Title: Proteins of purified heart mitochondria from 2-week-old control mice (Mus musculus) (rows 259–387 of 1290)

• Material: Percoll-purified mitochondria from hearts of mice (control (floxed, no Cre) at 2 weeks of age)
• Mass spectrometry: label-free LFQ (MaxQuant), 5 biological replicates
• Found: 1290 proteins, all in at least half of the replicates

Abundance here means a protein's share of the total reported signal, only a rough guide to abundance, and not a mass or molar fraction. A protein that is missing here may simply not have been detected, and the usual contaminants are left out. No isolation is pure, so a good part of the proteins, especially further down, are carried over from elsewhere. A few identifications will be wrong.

{"Rank": 259, "Gene name": "Acot9/Acot10", "Description": "Acyl-coenzyme A thioesterase 9, mitochondrial", "Share (%)": 0.034, "Usual location": "mitochondrion"}
{"Rank": 260, "Gene name": "Auh", "Description": "Methylglutaconyl-CoA hydratase, mitochondrial", "Share (%)": 0.034, "Usual location": "mitochondrion"}
{"Rank": 261, "Gene name": "Micos10", "Description": "MICOS complex subunit Mic10", "Share (%)": 0.034, "Usual location": "mitochondrion"}
{"Rank": 262, "Gene name": "Hspa5", "Description": "Endoplasmic reticulum chaperone BiP", "Share (%)": 0.034, "Usual location": "endoplasmic reticulum and melanosome"}
{"Rank": 263, "Gene name": "Timm50", "Description": "Mitochondrial import inner membrane translocase subunit TIM50", "Share (%)": 0.033, "Usual location": "mitochondrion"}
{"Rank": 264, "Gene name": "Hsd17b8", "Description": "(3R)-3-hydroxyacyl-CoA dehydrogenase", "Share (%)": 0.033, "Usual location": "mitochondrion"}
{"Rank": 265, "Gene name": "Mybpc3", "Description": "Myosin-binding protein C, cardiac-type", "Share (%)": 0.033, "Usual location": ""}
{"Rank": 266, "Gene name": "H3c2", "Description": "Histone H3.2", "Share (%)": 0.033, "Usual location": "nucleus and chromosome"}
{"Rank": 267, "Gene name": "Vim", "Description": "Vimentin", "Share (%)": 0.033, "Usual location": "cytoplasm and cytoskeleton"}
{"Rank": 268, "Gene name": "Cox20", "Description": "Cytochrome c oxidase assembly protein COX20, mitochondrial", "Share (%)": 0.032, "Usual location": "mitochondrion"}
{"Rank": 269, "Gene name": "Afg1l", "Description": "AFG1-like ATPase", "Share (%)": 0.031, "Usual location": "mitochondrion"}
{"Rank": 270, "Gene name": "Acadsb", "Description": "Short/branched chain specific acyl-CoA dehydrogenase, mitochondrial", "Share (%)": 0.031, "Usual location": "mitochondrion"}
{"Rank": 271, "Gene name": "Mrpl3", "Description": "Large ribosomal subunit protein uL3m", "Share (%)": 0.031, "Usual location": "mitochondrion"}
{"Rank": 272, "Gene name": "Cisd3", "Description": "CDGSH iron-sulfur domain-containing protein 3, mitochondrial", "Share (%)": 0.031, "Usual location": "mitochondrion"}
{"Rank": 273, "Gene name": "Mrpl15", "Description": "Large ribosomal subunit protein uL15m", "Share (%)": 0.03, "Usual location": "mitochondrion"}
{"Rank": 274, "Gene name": "Ogdhl", "Description": "2-oxoglutarate dehydrogenase-like, mitochondrial", "Share (%)": 0.03, "Usual location": ""}
{"Rank": 275, "Gene name": "Ptcd3", "Description": "Small ribosomal subunit protein mS39", "Share (%)": 0.03, "Usual location": "mitochondrion"}
{"Rank": 276, "Gene name": "Mrps9", "Description": "Small ribosomal subunit protein uS9m", "Share (%)": 0.03, "Usual location": "mitochondrion"}
{"Rank": 277, "Gene name": "Coq5", "Description": "2-methoxy-6-polyprenyl-1,4-benzoquinol methylase, mitochondrial", "Share (%)": 0.03, "Usual location": "mitochondrion"}
{"Rank": 278, "Gene name": "Actb/Actg1", "Description": "Actin, cytoplasmic 1", "Share (%)": 0.03, "Usual location": "cytoplasm and cytoskeleton"}
{"Rank": 279, "Gene name": "Pdk1", "Description": "[Pyruvate dehydrogenase (acetyl-transferring)] kinase isozyme 1, mitochondrial", "Share (%)": 0.029, "Usual location": "mitochondrion"}
{"Rank": 280, "Gene name": "Cyb5r3", "Description": "NADH-cytochrome b5 reductase 3", "Share (%)": 0.029, "Usual location": "endoplasmic reticulum and mitochondrion"}
{"Rank": 281, "Gene name": "Mrps30", "Description": "Large ribosomal subunit protein mL65", "Share (%)": 0.029, "Usual location": "mitochondrion"}
{"Rank": 282, "Gene name": "Mrpl28", "Description": "Large ribosomal subunit protein bL28m", "Share (%)": 0.029, "Usual location": "mitochondrion"}
{"Rank": 283, "Gene name": "Sdhd", "Description": "Succinate dehydrogenase [ubiquinone] cytochrome b small subunit, mitochondrial", "Share (%)": 0.029, "Usual location": "mitochondrion"}
{"Rank": 284, "Gene name": "Tfam", "Description": "Transcription factor A, mitochondrial", "Share (%)": 0.029, "Usual location": "mitochondrion and nucleus"}
{"Rank": 285, "Gene name": "Tpm1", "Description": "Tropomyosin alpha-1 chain", "Share (%)": 0.029, "Usual location": "cytoplasm and cytoskeleton"}
{"Rank": 286, "Gene name": "Hccs", "Description": "Holocytochrome c-type synthase", "Share (%)": 0.029, "Usual location": "mitochondrion and membrane"}
{"Rank": 287, "Gene name": "Dap3", "Description": "Small ribosomal subunit protein mS29", "Share (%)": 0.028, "Usual location": "mitochondrion"}
{"Rank": 288, "Gene name": "Lars2", "Description": "Probable leucine--tRNA ligase, mitochondrial", "Share (%)": 0.028, "Usual location": "mitochondrion"}
{"Rank": 289, "Gene name": "Txnrd2", "Description": "Thioredoxin reductase 2, mitochondrial", "Share (%)": 0.028, "Usual location": "mitochondrion"}
{"Rank": 290, "Gene name": "Cbr4", "Description": "3-oxoacyl-[acyl-carrier-protein] reductase", "Share (%)": 0.028, "Usual location": "mitochondrion"}
{"Rank": 291, "Gene name": "Cox7b", "Description": "Cytochrome c oxidase subunit 7B, mitochondrial", "Share (%)": 0.028, "Usual location": "mitochondrion"}
{"Rank": 292, "Gene name": "Mrps31", "Description": "Small ribosomal subunit protein mS31", "Share (%)": 0.028, "Usual location": "mitochondrion"}
{"Rank": 293, "Gene name": "Fahd1", "Description": "Oxaloacetate tautomerase FAHD1, mitochondrial", "Share (%)": 0.028, "Usual location": "mitochondrion and cytoplasm"}
{"Rank": 294, "Gene name": "Mecr", "Description": "Enoyl-[acyl-carrier-protein] reductase, mitochondrial", "Share (%)": 0.027, "Usual location": "mitochondrion"}
{"Rank": 295, "Gene name": "Sirt5", "Description": "NAD-dependent protein deacylase sirtuin-5, mitochondrial", "Share (%)": 0.027, "Usual location": "mitochondrion and cytoplasm"}
{"Rank": 296, "Gene name": "Aars2", "Description": "Alanine--tRNA ligase, mitochondrial", "Share (%)": 0.027, "Usual location": "mitochondrion"}
{"Rank": 297, "Gene name": "Mrpl9", "Description": "Large ribosomal subunit protein bL9m", "Share (%)": 0.027, "Usual location": "mitochondrion"}
{"Rank": 298, "Gene name": "Bckdha", "Description": "2-oxoisovalerate dehydrogenase subunit alpha, mitochondrial", "Share (%)": 0.027, "Usual location": "mitochondrion"}
{"Rank": 299, "Gene name": "Rmdn1", "Description": "Regulator of microtubule dynamics protein 1", "Share (%)": 0.027, "Usual location": "cytoplasm and cytoskeleton"}
{"Rank": 300, "Gene name": "Mrps34", "Description": "Small ribosomal subunit protein mS34", "Share (%)": 0.027, "Usual location": "mitochondrion"}
{"Rank": 301, "Gene name": "Mrps5", "Description": "Small ribosomal subunit protein uS5m", "Share (%)": 0.027, "Usual location": "mitochondrion"}
{"Rank": 302, "Gene name": "Sccpdh", "Description": "Saccharopine dehydrogenase-like oxidoreductase", "Share (%)": 0.027, "Usual location": ""}
{"Rank": 303, "Gene name": "Hspg2", "Description": "Basement membrane-specific heparan sulfate proteoglycan core protein", "Share (%)": 0.026, "Usual location": "secreted and extracellular space"}
{"Rank": 304, "Gene name": "Adhfe1", "Description": "Hydroxyacid-oxoacid transhydrogenase, mitochondrial", "Share (%)": 0.026, "Usual location": "mitochondrion"}
{"Rank": 305, "Gene name": "Eef1a1", "Description": "Elongation factor 1-alpha 1", "Share (%)": 0.026, "Usual location": "cytoplasm and nucleus"}
{"Rank": 306, "Gene name": "Tubb4b/Tubb4a", "Description": "Tubulin beta-4B chain", "Share (%)": 0.026, "Usual location": "cytoplasm and cytoskeleton"}
{"Rank": 307, "Gene name": "Atp5c1", "Description": "ATP synthase subunit gamma", "Share (%)": 0.026, "Usual location": ""}
{"Rank": 308, "Gene name": "Nme2", "Description": "Nucleoside diphosphate kinase B", "Share (%)": 0.026, "Usual location": "cytoplasm and cell projection"}
{"Rank": 309, "Gene name": "Mrrf", "Description": "Ribosome-recycling factor, mitochondrial", "Share (%)": 0.026, "Usual location": "mitochondrion"}
{"Rank": 310, "Gene name": "Mrps27", "Description": "Small ribosomal subunit protein mS27", "Share (%)": 0.025, "Usual location": "cytoplasm and mitochondrion"}
{"Rank": 311, "Gene name": "Mtfp1", "Description": "Mitochondrial fission process protein 1", "Share (%)": 0.025, "Usual location": "mitochondrion"}
{"Rank": 312, "Gene name": "Ndufb2", "Description": "NADH dehydrogenase [ubiquinone] 1 beta subcomplex subunit 2, mitochondrial", "Share (%)": 0.025, "Usual location": "mitochondrion"}
{"Rank": 313, "Gene name": "Mrpl45", "Description": "Large ribosomal subunit protein mL45", "Share (%)": 0.025, "Usual location": "mitochondrion"}
{"Rank": 314, "Gene name": "Bola3", "Description": "BolA-like protein 3", "Share (%)": 0.025, "Usual location": "mitochondrion"}
{"Rank": 315, "Gene name": "H2ac20/Hist2h2aa1", "Description": "Histone H2A type 2-C", "Share (%)": 0.025, "Usual location": "nucleus and chromosome"}
{"Rank": 316, "Gene name": "Mrpl39", "Description": "Large ribosomal subunit protein mL39", "Share (%)": 0.024, "Usual location": "mitochondrion"}
{"Rank": 317, "Gene name": "Msrb2", "Description": "Methionine-R-sulfoxide reductase B2, mitochondrial", "Share (%)": 0.024, "Usual location": "mitochondrion"}
{"Rank": 318, "Gene name": "Pnpt1", "Description": "Polyribonucleotide nucleotidyltransferase 1, mitochondrial", "Share (%)": 0.024, "Usual location": "cytoplasm and mitochondrion"}
{"Rank": 319, "Gene name": "Mcee", "Description": "Methylmalonyl-CoA epimerase, mitochondrial", "Share (%)": 0.024, "Usual location": "mitochondrion"}
{"Rank": 320, "Gene name": "Dnajc11", "Description": "DnaJ homolog subfamily C member 11", "Share (%)": 0.024, "Usual location": "mitochondrion"}
{"Rank": 321, "Gene name": "Atp1a1", "Description": "Sodium/potassium-transporting ATPase subunit alpha-1", "Share (%)": 0.024, "Usual location": "cell membrane and basolateral cell membrane"}
{"Rank": 322, "Gene name": "Mrpl13", "Description": "Large ribosomal subunit protein uL13m", "Share (%)": 0.024, "Usual location": "mitochondrion"}
{"Rank": 323, "Gene name": "Mrpl1", "Description": "Large ribosomal subunit protein uL1m", "Share (%)": 0.024, "Usual location": "mitochondrion"}
{"Rank": 324, "Gene name": "Atad1", "Description": "Outer mitochondrial transmembrane helix translocase", "Share (%)": 0.023, "Usual location": "mitochondrion and peroxisome"}
{"Rank": 325, "Gene name": "Gpd2", "Description": "Glycerol-3-phosphate dehydrogenase, mitochondrial", "Share (%)": 0.023, "Usual location": "mitochondrion"}
{"Rank": 326, "Gene name": "Mrpl38", "Description": "Large ribosomal subunit protein mL38", "Share (%)": 0.023, "Usual location": "mitochondrion"}
{"Rank": 327, "Gene name": "Abcb8", "Description": "Mitochondrial potassium channel ATP-binding subunit", "Share (%)": 0.023, "Usual location": "mitochondrion"}
{"Rank": 328, "Gene name": "Clpx", "Description": "ATP-dependent clpX-like chaperone, mitochondrial", "Share (%)": 0.023, "Usual location": "mitochondrion"}
{"Rank": 329, "Gene name": "Abhd11", "Description": "sn-1-specific diacylglycerol lipase ABHD11", "Share (%)": 0.023, "Usual location": "mitochondrion"}
{"Rank": 330, "Gene name": "Glrx5", "Description": "Glutaredoxin-related protein 5, mitochondrial", "Share (%)": 0.023, "Usual location": "mitochondrion"}
{"Rank": 331, "Gene name": "Cox8b", "Description": "Cytochrome c oxidase subunit 8B, mitochondrial", "Share (%)": 0.023, "Usual location": "mitochondrion"}
{"Rank": 332, "Gene name": "Ssbp1", "Description": "Single-stranded DNA-binding protein, mitochondrial", "Share (%)": 0.023, "Usual location": "mitochondrion"}
{"Rank": 333, "Gene name": "Gls", "Description": "Glutaminase kidney isoform, mitochondrial", "Share (%)": 0.022, "Usual location": "mitochondrion and cytoplasm"}
{"Rank": 334, "Gene name": "Dnaja3", "Description": "DnaJ homolog subfamily A member 3, mitochondrial", "Share (%)": 0.022, "Usual location": "mitochondrion and cytoplasm"}
{"Rank": 335, "Gene name": "Agk", "Description": "Acylglycerol kinase, mitochondrial", "Share (%)": 0.022, "Usual location": "mitochondrion"}
{"Rank": 336, "Gene name": "Perm1", "Description": "PGC-1 and ERR-induced regulator in muscle protein 1", "Share (%)": 0.022, "Usual location": "cytoplasm and nucleus"}
{"Rank": 337, "Gene name": "Mrpl24", "Description": "Large ribosomal subunit protein uL24m", "Share (%)": 0.022, "Usual location": "mitochondrion"}
{"Rank": 338, "Gene name": "Sptan1", "Description": "Spectrin alpha chain, non-erythrocytic 1", "Share (%)": 0.022, "Usual location": ""}
{"Rank": 339, "Gene name": "Mrpl46", "Description": "Large ribosomal subunit protein mL46", "Share (%)": 0.022, "Usual location": "mitochondrion"}
{"Rank": 340, "Gene name": "Tbrg4", "Description": "FAST kinase domain-containing protein 4", "Share (%)": 0.022, "Usual location": "mitochondrion"}
{"Rank": 341, "Gene name": "Gcdh", "Description": "Glutaryl-CoA dehydrogenase, mitochondrial", "Share (%)": 0.022, "Usual location": "mitochondrion"}
{"Rank": 342, "Gene name": "Gadd45gip1", "Description": "Large ribosomal subunit protein mL64", "Share (%)": 0.022, "Usual location": "mitochondrion and nucleus"}
{"Rank": 343, "Gene name": "Chchd6", "Description": "MICOS complex subunit Mic25", "Share (%)": 0.022, "Usual location": "mitochondrion"}
{"Rank": 344, "Gene name": "Hsp90b1", "Description": "Endoplasmin", "Share (%)": 0.021, "Usual location": "endoplasmic reticulum and sarcoplasmic reticulum lumen"}
{"Rank": 345, "Gene name": "Nfu1", "Description": "NFU1 iron-sulfur cluster scaffold homolog, mitochondrial", "Share (%)": 0.021, "Usual location": "mitochondrion and cytoplasm"}
{"Rank": 346, "Gene name": "Hba", "Description": "Hemoglobin subunit alpha", "Share (%)": 0.021, "Usual location": ""}
{"Rank": 347, "Gene name": "Mrps35", "Description": "Small ribosomal subunit protein mS35", "Share (%)": 0.021, "Usual location": "mitochondrion"}
{"Rank": 348, "Gene name": "P4hb", "Description": "Protein disulfide-isomerase", "Share (%)": 0.021, "Usual location": "endoplasmic reticulum and melanosome"}
{"Rank": 349, "Gene name": "Mrpl4", "Description": "Large ribosomal subunit protein uL4m", "Share (%)": 0.021, "Usual location": "mitochondrion"}
{"Rank": 350, "Gene name": "Mtco1", "Description": "Cytochrome c oxidase subunit 1", "Share (%)": 0.021, "Usual location": "mitochondrion"}
{"Rank": 351, "Gene name": "Mtarc2", "Description": "Mitochondrial amidoxime reducing component 2", "Share (%)": 0.021, "Usual location": "mitochondrion and peroxisome"}
{"Rank": 352, "Gene name": "Ephx2", "Description": "Bifunctional epoxide hydrolase 2", "Share (%)": 0.021, "Usual location": "cytoplasm and peroxisome"}
{"Rank": 353, "Gene name": "Fech", "Description": "Ferrochelatase, mitochondrial", "Share (%)": 0.021, "Usual location": "mitochondrion"}
{"Rank": 354, "Gene name": "Acot7", "Description": "Cytosolic acyl coenzyme A thioester hydrolase", "Share (%)": 0.02, "Usual location": "cytoplasm and cytosol"}
{"Rank": 355, "Gene name": "Ndufa1", "Description": "NADH dehydrogenase [ubiquinone] 1 alpha subcomplex subunit 1", "Share (%)": 0.02, "Usual location": "mitochondrion"}
{"Rank": 356, "Gene name": "Mrpl11", "Description": "Large ribosomal subunit protein uL11m", "Share (%)": 0.02, "Usual location": "mitochondrion"}
{"Rank": 357, "Gene name": "Clpp", "Description": "ATP-dependent Clp protease proteolytic subunit, mitochondrial", "Share (%)": 0.02, "Usual location": "mitochondrion"}
{"Rank": 358, "Gene name": "Spryd4", "Description": "SPRY domain-containing protein 4", "Share (%)": 0.02, "Usual location": ""}
{"Rank": 359, "Gene name": "Actn2", "Description": "Alpha-actinin-2", "Share (%)": 0.02, "Usual location": "cytoplasm and myofibril"}
{"Rank": 360, "Gene name": "Mrps6", "Description": "Small ribosomal subunit protein bS6m", "Share (%)": 0.02, "Usual location": "mitochondrion"}
{"Rank": 361, "Gene name": "Ccdc90b", "Description": "Coiled-coil domain-containing protein 90B, mitochondrial", "Share (%)": 0.02, "Usual location": "mitochondrion"}
{"Rank": 362, "Gene name": "Acsf3", "Description": "Malonate--CoA ligase ACSF3, mitochondrial", "Share (%)": 0.02, "Usual location": "mitochondrion"}
{"Rank": 363, "Gene name": "Ucp3", "Description": "Putative mitochondrial transporter UCP3", "Share (%)": 0.019, "Usual location": "mitochondrion"}
{"Rank": 364, "Gene name": "Mrpl44", "Description": "Large ribosomal subunit protein mL44", "Share (%)": 0.019, "Usual location": "mitochondrion"}
{"Rank": 365, "Gene name": "Fahd2a", "Description": "Oxaloacetate tautomerase Fahd2a, mitochondrial", "Share (%)": 0.019, "Usual location": "mitochondrion"}
{"Rank": 366, "Gene name": "Timm13", "Description": "Mitochondrial import inner membrane translocase subunit Tim13", "Share (%)": 0.019, "Usual location": "mitochondrion"}
{"Rank": 367, "Gene name": "Dhodh", "Description": "Dihydroorotate dehydrogenase (quinone), mitochondrial", "Share (%)": 0.019, "Usual location": "mitochondrion"}
{"Rank": 368, "Gene name": "Mrpl22", "Description": "Large ribosomal subunit protein uL22m", "Share (%)": 0.019, "Usual location": "mitochondrion"}
{"Rank": 369, "Gene name": "Hsp90ab1", "Description": "Heat shock protein HSP 90-beta", "Share (%)": 0.019, "Usual location": "cytoplasm and melanosome"}
{"Rank": 370, "Gene name": "Pdia3", "Description": "Protein disulfide-isomerase A3", "Share (%)": 0.019, "Usual location": "endoplasmic reticulum and melanosome"}
{"Rank": 371, "Gene name": "Abcb7", "Description": "Iron-sulfur clusters transporter ABCB7, mitochondrial", "Share (%)": 0.018, "Usual location": "mitochondrion"}
{"Rank": 372, "Gene name": "Slmap", "Description": "Sarcolemmal membrane-associated protein", "Share (%)": 0.018, "Usual location": "cell membrane and sarcolemma"}
{"Rank": 373, "Gene name": "Naca", "Description": "Nascent polypeptide-associated complex subunit alpha, muscle-specific form", "Share (%)": 0.018, "Usual location": "cytoplasm and nucleus"}
{"Rank": 374, "Gene name": "Oxnad1", "Description": "Oxidoreductase NAD-binding domain-containing protein 1", "Share (%)": 0.018, "Usual location": ""}
{"Rank": 375, "Gene name": "Sptbn1", "Description": "Spectrin beta chain, non-erythrocytic 1", "Share (%)": 0.018, "Usual location": "cytoplasm and cytoskeleton"}
{"Rank": 376, "Gene name": "H1-2", "Description": "Histone H1.2", "Share (%)": 0.018, "Usual location": "nucleus and chromosome"}
{"Rank": 377, "Gene name": "Mrpl2", "Description": "Large ribosomal subunit protein uL2m", "Share (%)": 0.018, "Usual location": "mitochondrion"}
{"Rank": 378, "Gene name": "Chchd2", "Description": "Coiled-coil-helix-coiled-coil-helix domain-containing protein 2", "Share (%)": 0.018, "Usual location": "nucleus and mitochondrion"}
{"Rank": 379, "Gene name": "Mrpl43", "Description": "Large ribosomal subunit protein mL43", "Share (%)": 0.018, "Usual location": "mitochondrion"}
{"Rank": 380, "Gene name": "Ethe1", "Description": "Persulfide dioxygenase ETHE1, mitochondrial", "Share (%)": 0.017, "Usual location": "cytoplasm and nucleus"}
{"Rank": 381, "Gene name": "Gk", "Description": "Glycerol kinase", "Share (%)": 0.017, "Usual location": "mitochondrion and nucleus"}
{"Rank": 382, "Gene name": "Slc25a42", "Description": "Mitochondrial coenzyme A transporter SLC25A42", "Share (%)": 0.017, "Usual location": "mitochondrion"}
{"Rank": 383, "Gene name": "Stoml2", "Description": "Stomatin-like protein 2, mitochondrial", "Share (%)": 0.017, "Usual location": "cell membrane and mitochondrion"}
{"Rank": 384, "Gene name": "Mrps15", "Description": "Small ribosomal subunit protein uS15m", "Share (%)": 0.017, "Usual location": "mitochondrion"}
{"Rank": 385, "Gene name": "Myh9", "Description": "Myosin-9", "Share (%)": 0.017, "Usual location": "cytoplasm and cytoskeleton"}
{"Rank": 386, "Gene name": "Fam210a", "Description": "Protein FAM210A", "Share (%)": 0.017, "Usual location": "membrane and mitochondrion"}
{"Rank": 387, "Gene name": "Pgam5", "Description": "Serine/threonine-protein phosphatase PGAM5, mitochondrial", "Share (%)": 0.017, "Usual location": "mitochondrion"}